Mus musculus Sept9 – Septin-9

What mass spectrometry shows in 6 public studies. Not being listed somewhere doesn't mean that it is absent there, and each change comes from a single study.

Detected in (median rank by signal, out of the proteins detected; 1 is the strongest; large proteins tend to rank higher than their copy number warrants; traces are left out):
* cortical astrocytes: no. 230 of 6500 (1 study)
* NSC-34 cells: no. 660 of 6300 (1 study)
* N9 microglia: no. 1100 of 6300 (1 study)
* kidney (Mus musculus with Mouse kidney parvovirus): no. 860 of 2100 (1 study)
* cardiomyocytes: no. 770 of 1400 (2 studies, 490 to 1000)

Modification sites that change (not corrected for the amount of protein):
* S210 phosphorylation (A2A6U3): high KCl (56 mM, 5 min) vs low KCl (5.6 mM, 5 min) [cultured hippocampal neurons from mouse embryos (DIV21)]: 1.6-fold higher (n=4)
* S67 phosphorylation (A2A6U3): pilocarpine-induced status epilepticus vs mock treatment, both 24 h after, diazepam given to both [hippocampus of adult male C57BL/6N mice]: 1.7-fold higher (n=4)